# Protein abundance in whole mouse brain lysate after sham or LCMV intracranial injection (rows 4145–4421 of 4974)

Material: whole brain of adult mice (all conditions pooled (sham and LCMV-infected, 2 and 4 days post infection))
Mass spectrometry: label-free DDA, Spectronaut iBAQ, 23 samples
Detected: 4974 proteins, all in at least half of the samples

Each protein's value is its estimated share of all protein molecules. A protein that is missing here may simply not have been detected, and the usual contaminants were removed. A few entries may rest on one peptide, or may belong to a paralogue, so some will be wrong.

| Rank | Gene | Accession | Abundance (ppm) |
| --- | --- | --- | --- |
| 4145 | Saal1 | Q9D2C2 | 1.5 |
| 4146 | Mt1 | P02802 | 1.5 |
| 4147 | Rrp1 | P56183 | 1.5 |
| 4148 | Mdk | P12025 | 1.5 |
| 4149 | Ogfrl1 | Q8VE52 | 1.5 |
| 4150 | Itpk1 | Q8BYN3 | 1.5 |
| 4151 | Dusp23 | Q6NT99 | 1.5 |
| 4152 | Mblac1 | Q8BWY4 | 1.5 |
| 4153 | Guf1 | Q8C3X4 | 1.5 |
| 4154 | Hmg20a | Q9DC33 | 1.5 |
| 4155 | Col1a2 | Q01149 | 1.5 |
| 4156 | Cstf3 | Q99LI7 | 1.5 |
| 4157 | Lgi4 | Q8K1S1 | 1.5 |
| 4158 | Grk3 | Q3UYH7 | 1.5 |
| 4159 | Uqcc3 | Q8K2T4 | 1.5 |
| 4160 | Trmt10c | Q3UFY8 | 1.5 |
| 4161 | Acvr1 | P37172 | 1.5 |
| 4162 | Ghdc | Q99J23 | 1.5 |
| 4163 | Tmem132e | Q6IEE6 | 1.4 |
| 4164 | Zng1 | Q8VEH6 | 1.4 |
| 4165 | Yipf3 | Q3UDR8 | 1.4 |
| 4166 | Arhgap12 | B2RUJ8 | 1.4 |
| 4167 | Gabra2 | P26048 | 1.4 |
| 4168 | Pcid2 | Q8BFV2 | 1.4 |
| 4169 | Psmd10 | Q9Z2X2 | 1.4 |
| 4170 | Aass | Q99K67 | 1.4 |
| 4171 | Ddx3y | Q62095 | 1.4 |
| 4172 | Mrpl52 | Q9D0Y8 | 1.4 |
| 4173 | Atrn | Q9WU60 | 1.4 |
| 4174 | Adcyap1 | O70176 | 1.4 |
| 4175 | Myo1e | E9Q634 | 1.4 |
| 4176 | Ntrk3 | Q6VNS1 | 1.4 |
| 4177 | Ubr3 | Q5U430 | 1.4 |
| 4178 | Dusp14 | Q9JLY7 | 1.4 |
| 4179 | Mtus2 | Q3UHD3 | 1.4 |
| 4180 | Chrm1 | P12657 | 1.4 |
| 4181 | Pkn1 | P70268 | 1.4 |
| 4182 | Trmt6 | Q8CE96 | 1.4 |
| 4183 | Taok3 | Q8BYC6 | 1.4 |
| 4184 | Iqgap2 | Q3UQ44 | 1.4 |
| 4185 | Dda1 | Q9D9Z5 | 1.4 |
| 4186 | Q9CWU4 | Q9CWU4 | 1.4 |
| 4187 | Lama4 | P97927 | 1.4 |
| 4188 | Acsl5 | Q8JZR0 | 1.4 |
| 4189 | Pde10a | S4R197 | 1.4 |
| 4190 | Kdelr2 | Q9CQM2 | 1.4 |
| 4191 | Uxt | Q9WTZ0 | 1.4 |
| 4192 | Tulp3 | O88413 | 1.4 |
| 4193 | Prelp | Q9JK53 | 1.4 |
| 4194 | Ptgfrn | Q9WV91 | 1.3 |
| 4195 | Ctcf | Q61164 | 1.3 |
| 4196 | Klhl9 | Q6ZPT1 | 1.3 |
| 4197 | Rhoq | Q8R527 | 1.3 |
| 4198 | Exosc9 | Q9JHI7 | 1.3 |
| 4199 | Rnf34 | Q99KR6 | 1.3 |
| 4200 | Lss | Q8BLN5 | 1.3 |
| 4201 | Pomk | Q3TUA9 | 1.3 |
| 4202 | Q9D937 | Q9D937 | 1.3 |
| 4203 | Apoa4 | P06728 | 1.3 |
| 4204 | Hmgn5 | Q9JL35 | 1.3 |
| 4205 | Unc5a | Q8K1S4 | 1.3 |
| 4206 | Ranbp6 | Q8BIV3 | 1.3 |
| 4207 | Dhcr24 | Q8VCH6 | 1.3 |
| 4208 | Unc13c | Q8K0T7 | 1.3 |
| 4209 | Ca5b | Q9QZA0 | 1.3 |
| 4210 | Abcg4 | Q91WA9 | 1.3 |
| 4211 | Plxnd1 | Q3UH93 | 1.3 |
| 4212 | Sun2 | Q8BJS4 | 1.3 |
| 4213 | Atf2 | P16951 | 1.3 |
| 4214 | Cd151 | O35566 | 1.3 |
| 4215 | Qprt | Q91X91 | 1.3 |
| 4216 | Larp7 | Q05CL8 | 1.3 |
| 4217 | Rabep2 | Q91WG2 | 1.3 |
| 4218 | Srpk1 | O70551 | 1.3 |
| 4219 | Dph1 | Q5NCQ5 | 1.3 |
| 4220 | Dph5 | Q9CWQ0 | 1.3 |
| 4221 | Mettl13 | Q91YR5 | 1.3 |
| 4222 | Cog3 | E9QL65 | 1.3 |
| 4223 | Cldn12 | Q9ET43 | 1.3 |
| 4224 | Plcxd2 | B2RXA1 | 1.3 |
| 4225 | Fut8 | Q9WTS2 | 1.3 |
| 4226 | Q8BN57 | Q8BN57 | 1.3 |
| 4227 | Ppp1r12b | Q8BG95 | 1.3 |
| 4228 | Cpd | O89001 | 1.3 |
| 4229 | Supt6h | Q62383 | 1.3 |
| 4230 | Cpeb4 | Q7TN98 | 1.3 |
| 4231 | Tmem151a | Q6GQT5 | 1.3 |
| 4232 | Mycbp2 | Q7TPH6 | 1.3 |
| 4233 | Mrps33 | Q9D2R8 | 1.3 |
| 4234 | Rtn4r | Q99PI8 | 1.3 |
| 4235 | Ubr7 | Q8BU04 | 1.3 |
| 4236 | Ids | Q08890 | 1.3 |
| 4237 | Isoc2b | Q9DCC7 | 1.3 |
| 4238 | Cyb5d2 | Q5SSH8 | 1.2 |
| 4239 | Rtn2 | O70622 | 1.2 |
| 4240 | Wwp1 | Q8BZZ3 | 1.2 |
| 4241 | Prpf38a | Q4FK66 | 1.2 |
| 4242 | Cybrd1 | Q925G2 | 1.2 |
| 4243 | Des | P31001 | 1.2 |
| 4244 | Znrd2 | P56873 | 1.2 |
| 4245 | Serinc5 | Q8BHJ6 | 1.2 |
| 4246 | Lrtm2 | Q8BGX3 | 1.2 |
| 4247 | Eogt | Q8BYW9 | 1.2 |
| 4248 | Baz1b | Q9Z277 | 1.2 |
| 4249 | Rcbtb1 | A0A0R4J025 | 1.2 |
| 4250 | Insr | P15208 | 1.2 |
| 4251 | Ring1 | O35730 | 1.2 |
| 4252 | Tab3 | Q571K4 | 1.2 |
| 4253 | Cxadr | P97792 | 1.2 |
| 4254 | Cbln4 | Q8BME9 | 1.2 |
| 4255 | F13a1 | Q8BH61 | 1.2 |
| 4256 | Prp4k | Q61136 | 1.2 |
| 4257 | Pla2g6 | P97819 | 1.2 |
| 4258 | Maea | Q4VC33 | 1.2 |
| 4259 | Lama1 | P19137 | 1.2 |
| 4260 | Bcl2l2 | P70345 | 1.2 |
| 4261 | Cdr2l | A2A6T1 | 1.2 |
| 4262 | Gtf3c4 | Q8BMQ2 | 1.2 |
| 4263 | Sdk2 | Q6V4S5 | 1.2 |
| 4264 | Rnf2 | Q9CQJ4 | 1.2 |
| 4265 | Gpr165 | Q3V3A3 | 1.2 |
| 4266 | Cdc123 | Q8CII2 | 1.2 |
| 4267 | Hdac4 | Q6NZM9 | 1.2 |
| 4268 | Gpx7 | Q99LJ6 | 1.2 |
| 4269 | Lyar | Q08288 | 1.2 |
| 4270 | Rbm15 | Q0VBL3 | 1.2 |
| 4271 | Larp4b | Q6A0A2 | 1.2 |
| 4272 | Eif2ak2 | Q03963 | 1.1 |
| 4273 | Sptlc1 | O35704 | 1.1 |
| 4274 | Pcyt1b | Q811Q9 | 1.1 |
| 4275 | Mapk8ip1 | Q9WVI9 | 1.1 |
| 4276 | Psmg3 | Q9CZH3 | 1.1 |
| 4277 | Os9 | Q8K2C7 | 1.1 |
| 4278 | Alkbh5 | Q3TSG4 | 1.1 |
| 4279 | Engase | Q8BX80 | 1.1 |
| 4280 | Chka | O54804 | 1.1 |
| 4281 | Cfap410 | Q8C6G1 | 1.1 |
| 4282 | Fam71d | A0A1W2P7J2 | 1.1 |
| 4283 | Stambpl1 | Q76N33 | 1.1 |
| 4284 | Rnf20 | Q5DTM8 | 1.1 |
| 4285 | Tmem178a | Q9CZ16 | 1.1 |
| 4286 | Nrm | Q8VC65 | 1.1 |
| 4287 | Nup50 | Q9JIH2 | 1.1 |
| 4288 | Coa5 | Q99M07 | 1.1 |
| 4289 | Nat10 | Q8K224 | 1.1 |
| 4290 | Phlpp1 | Q8CHE4 | 1.1 |
| 4291 | Gtf2b | P62915 | 1.1 |
| 4292 | Dis3 | Q9CSH3 | 1.1 |
| 4293 | Prmt7 | Q922X9 | 1.1 |
| 4294 | Cnot10 | Q8BH15 | 1.1 |
| 4295 | Mtrf1l | Q8BJU9 | 1.1 |
| 4296 | Elovl1 | Q9JLJ5 | 1.1 |
| 4297 | Mrgprf | Q8VCJ6 | 1.1 |
| 4298 | Ercc6l | Q8BHK9 | 1.1 |
| 4299 | Akap8 | Q9DBR0 | 1 |
| 4300 | Rassf2 | Q8BMS9 | 1 |
| 4301 | Senp3 | Q9EP97 | 1 |
| 4302 | Luzp2 | Q8BGY3 | 1 |
| 4303 | Wdr12 | Q9JJA4 | 1 |
| 4304 | Yy1 | Q00899 | 1 |
| 4305 | Mul1 | Q8VCM5 | 1 |
| 4306 | Dipk1b | Q99ML4 | 1 |
| 4307 | Brap | Q99MP8 | 1 |
| 4308 | Prkcz | Q02956 | 1 |
| 4309 | Exosc7 | Q9D0M0 | 1 |
| 4310 | Bbs7 | Q8K2G4 | 1 |
| 4311 | Magee1 | Q6PCZ4 | 1 |
| 4312 | Grip2 | G3XA20 | 1 |
| 4313 | Asb13 | Q8VBX0 | 1 |
| 4314 | Kcnb1 | Q03717 | 1 |
| 4315 | Arap1 | Q4LDD4 | 1 |
| 4316 | Ctdsp1 | P58466 | 1 |
| 4317 | Tcaf1 | Q8BNE1 | 1 |
| 4318 | Cltc | F6Z1R4 | 1 |
| 4319 | Atg101 | Q9D8Z6 | 1 |
| 4320 | Smchd1 | Q6P5D8 | 1 |
| 4321 | Tor1a | Q9ER39 | 1 |
| 4322 | Frg1 | P97376 | 1 |
| 4323 | Ctdp1 | Q7TSG2 | 1 |
| 4324 | Crabp1 | P62965 | 0.99 |
| 4325 | Rhbdd1 | Q8BHC7 | 0.99 |
| 4326 | Ltn1 | Q6A009 | 0.99 |
| 4327 | Znf330 | Q922H9 | 0.98 |
| 4328 | Ifi35 | Q9D8C4 | 0.98 |
| 4329 | Nacc1 | Q7TSZ8 | 0.98 |
| 4330 | Xkr6 | E9Q6C8 | 0.97 |
| 4331 | Exosc6 | Q8BTW3 | 0.97 |
| 4332 | Akap7 | Q7TN79 | 0.97 |
| 4333 | B3galt6 | Q91Z92 | 0.97 |
| 4334 | Txlna | Q6PAM1 | 0.96 |
| 4335 | Pih1d1 | Q9CQJ2 | 0.96 |
| 4336 | Wwc1 | Q5SXA9 | 0.96 |
| 4337 | Lmtk3 | A0A3B2WCD2 | 0.96 |
| 4338 | Pja1 | O55176 | 0.96 |
| 4339 | Bend3 | Q6PAL0 | 0.95 |
| 4340 | Vstm2l | A2ACD2 | 0.95 |
| 4341 | Mical1 | Q8VDP3 | 0.95 |
| 4342 | Saa1 | P05366 | 0.94 |
| 4343 | Fam8a1 | Q3URQ4 | 0.94 |
| 4344 | Rpe | Q8VEE0 | 0.94 |
| 4345 | Slc35f1 | Q8BGK5 | 0.94 |
| 4346 | Hecw1 | Q8K4P8 | 0.94 |
| 4347 | Prmt3 | Q922H1 | 0.94 |
| 4348 | Chac2 | Q9CQG1 | 0.94 |
| 4349 | Bst2 | Q8R2Q8 | 0.93 |
| 4350 | Raf1 | Q99N57 | 0.93 |
| 4351 | Herc1 | E9PZP8 | 0.93 |
| 4352 | Bloc1s4 | Q8VED2 | 0.93 |
| 4353 | Rngtt | O55236 | 0.93 |
| 4354 | Clasp2 | Q8BSE7 | 0.93 |
| 4355 | Arhgef17 | Q80U35 | 0.93 |
| 4356 | Rb1cc1 | Q9ESK9 | 0.92 |
| 4357 | Sema4f | Q9Z123 | 0.92 |
| 4358 | Neto1 | Q8R4I7 | 0.92 |
| 4359 | Gan | Q8CA72 | 0.92 |
| 4360 | Slc33a1 | Q99J27 | 0.91 |
| 4361 | Cpne8 | Q9DC53 | 0.91 |
| 4362 | Brd3 | Q8K2F0 | 0.9 |
| 4363 | Insrr | Q9WTL4 | 0.9 |
| 4364 | Tmem208 | Q9CR96 | 0.89 |
| 4365 | C2cd2 | E9Q3C1 | 0.89 |
| 4366 | Atg2a | Q6P4T0 | 0.89 |
| 4367 | Mrps18c | Q8R2L5 | 0.89 |
| 4368 | Cavin2 | Q63918 | 0.88 |
| 4369 | Nadsyn1 | Q711T7 | 0.88 |
| 4370 | Mcur1 | Q9CXD6 | 0.88 |
| 4371 | Nufip2 | Q5F2E7 | 0.88 |
| 4372 | Mkrn2 | Q9ERV1 | 0.88 |
| 4373 | Irf2bpl | Q8K3X4 | 0.88 |
| 4374 | Pip4p2 | Q9CZX7 | 0.88 |
| 4375 | Fbxo4 | Q8CHQ0 | 0.88 |
| 4376 | Mon1b | Q8BMQ8 | 0.88 |
| 4377 | Atg13 | Q91YI1 | 0.87 |
| 4378 | Ppp1r10 | Q80W00 | 0.87 |
| 4379 | Mtmr10 | Q7TPM9 | 0.87 |
| 4380 | Tbl1x | Q9QXE7 | 0.87 |
| 4381 | Lpcat2 | Q8BYI6 | 0.87 |
| 4382 | Unc5b | Q8K1S3 | 0.87 |
| 4383 | Atrx | Q61687 | 0.87 |
| 4384 | Ulk3 | Q3U3Q1 | 0.87 |
| 4385 | Smug1 | Q6P5C5 | 0.86 |
| 4386 | Xxylt1 | Q3U4G3 | 0.86 |
| 4387 | Adora2a | Q60613 | 0.86 |
| 4388 | Fut9 | O88819 | 0.86 |
| 4389 | Zfp97 | E9PZP6 | 0.86 |
| 4390 | Creld2 | Q9CYA0 | 0.85 |
| 4391 | Lrfn2 | Q80TG9 | 0.85 |
| 4392 | Exd2 | Q8VEG4 | 0.84 |
| 4393 | Nelfa | Q8BG30 | 0.84 |
| 4394 | Ago3 | Q8CJF9 | 0.84 |
| 4395 | Spryd3 | E9Q9B3 | 0.83 |
| 4396 | Zcchc18 | Q8VD24 | 0.83 |
| 4397 | Igkv5-39 | A0A075B5M7 | 0.83 |
| 4398 | Fastkd5 | A0A0R4J291 | 0.83 |
| 4399 | Arhgap6 | G3UZI7 | 0.83 |
| 4400 | Tbpl1 | P62340 | 0.83 |
| 4401 | Tmem175 | Q9CXY1 | 0.83 |
| 4402 | Nav1 | Q8CH77 | 0.83 |
| 4403 | Parvb | Q9ES46 | 0.83 |
| 4404 | Cmc4 | Q61908 | 0.83 |
| 4405 | Itga1 | Q3V3R4 | 0.82 |
| 4406 | Tpst1 | O70281 | 0.82 |
| 4407 | Dcaf5 | Q80T85 | 0.81 |
| 4408 | Cacng7 | P62956 | 0.81 |
| 4409 | Flrt3 | Q8BGT1 | 0.81 |
| 4410 | Pcdhgc3 | Q91XX1 | 0.81 |
| 4411 | Nle1 | Q8VEJ4 | 0.8 |
| 4412 | Iws1 | A0A1D5RLV0 | 0.8 |
| 4413 | Clptm1l | Q8BXA5 | 0.8 |
| 4414 | Stk38 | Q91VJ4 | 0.8 |
| 4415 | Gpr26 | Q8BZA7 | 0.8 |
| 4416 | Flnc | Q8VHX6 | 0.8 |
| 4417 | Aoc3 | O70423 | 0.8 |
| 4418 | Qpctl | Q8BH73 | 0.8 |
| 4419 | Aldh3a2 | A0A140LJF9 | 0.8 |
| 4420 | Lrfn3 | Q8BLY3 | 0.8 |
| 4421 | Psmb10 | O35955 | 0.8 |